## Cavia porcellus Protein kinase domain-containing protein (STK10)

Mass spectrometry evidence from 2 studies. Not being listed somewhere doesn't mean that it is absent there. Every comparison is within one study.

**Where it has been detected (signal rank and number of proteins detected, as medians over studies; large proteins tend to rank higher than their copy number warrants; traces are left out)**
  choroid | #1200 of 6700 (1 study)
  sclera | #4300 of 6100 (1 study)

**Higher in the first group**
  left ventricle free wall of guinea pig hearts | aortic constriction plus isoproterenol heart failure vs sham control | 1.5-fold (n=4)